== Sus scrofa RAB31, RAB31, member RAS onco family ==

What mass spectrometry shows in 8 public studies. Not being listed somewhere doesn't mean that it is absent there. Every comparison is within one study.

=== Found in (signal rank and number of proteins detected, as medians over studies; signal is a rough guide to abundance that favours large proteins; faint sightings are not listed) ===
* pituitary gland | no. 2200 of 6400 (1 study)
* airway leukocytes | no. 1500 of 2400 (1 study)
* anterior pituitary cells | no. 2900 of 6400 (1 study)
* proximal colon | no. 2200 of 3500 (1 study)
* pancreas | no. 3100 of 6500 (2 studies, 3000 to 3200)
* pancreatic ductal organoids | no. 3700 of 8300 (1 study)
* lung | no. 3900 of 6100 (1 study)